Title: ZMO1966 (DUF4062 domain-containing protein) in Zymomonas mobilis

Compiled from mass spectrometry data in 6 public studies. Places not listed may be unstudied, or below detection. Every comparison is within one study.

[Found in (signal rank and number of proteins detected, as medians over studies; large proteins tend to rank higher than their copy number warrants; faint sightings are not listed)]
- cultured cells	no. 870 of 1500 (6 studies, 820 to 1000)

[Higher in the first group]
- aerobic vs anaerobic growth, rich medium, growth phase [Zymomonas mobilis ZM4 cells grown in rich medium with glucose]: 1.5× (n=3)
- aerobic vs anaerobic growth, rich medium, stationary phase [Zymomonas mobilis ZM4 cells grown in rich medium with glucose]: 1.6× (n=3)
- minimal vs rich medium, anaerobic, growth phase [Zymomonas mobilis ZM4 cells grown in minimal medium with glucose vs Zymomonas mobilis ZM4 cells grown in rich medium with glucose]: 1.6× (n=3)
- minimal vs rich medium, anaerobic, stationary phase [Zymomonas mobilis ZM4 cells grown in minimal medium with glucose vs Zymomonas mobilis ZM4 cells grown in rich medium with glucose]: 2.2× (n=3)
- 6 h vs first sample during ammonium-limited shift to N2 fixation [anaerobic minimal-medium cultures of Zymomonas mobilis ZM4 grown on glucose]: 1.5× (n=3)
- 0.3 M ethanol vs untreated minimal medium [Zymomonas mobilis ZM4 cultures grown anaerobically]: 1.5× (n=3)

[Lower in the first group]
- 50% hydrolysate vs minimal medium [Zymomonas mobilis ZM4 cultures grown anaerobically]: 1.7× (n=3)
- 100% hydrolysate vs minimal medium [Zymomonas mobilis ZM4 cultures grown anaerobically]: 2.3× (n=3)